Gallus gallus FBP1 Fructose-1,6-bisphosphatase 1

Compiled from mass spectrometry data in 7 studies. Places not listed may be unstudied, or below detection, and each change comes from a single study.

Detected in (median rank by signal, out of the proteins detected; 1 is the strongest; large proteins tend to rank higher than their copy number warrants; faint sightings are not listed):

  liver [rank 16 of 3300 (2 studies, 9 to 23)]
  blood plasma [rank 250 of 660 (1 study)]
  bursa of Fabricius (Gallus gallus with Reticuloendotheliosis virus) [rank 920 of 5600 (1 study)]
  DT40 cells [rank 2800 of 6100 (1 study)]

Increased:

  chondrogenic micromass cultures from chicken embryonic limb bud chondroprogenitor cells | day 6 vs day 1 of chondrogenic culture | 2.9-fold (n=3)

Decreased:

  blood plasma of Ross 308 broiler chickens | resilient vs susceptible birds, 48 h after H7N1 HPAIV infection | 11-fold (n=2)

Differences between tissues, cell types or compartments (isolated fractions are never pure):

  Gallus gallus embryo cells | migrasomes (collagen) vs cell body | 2-fold lower (n=3)
  Gallus gallus embryo cells | migrasomes (trypsin) vs cell body | 2.2-fold lower (n=2)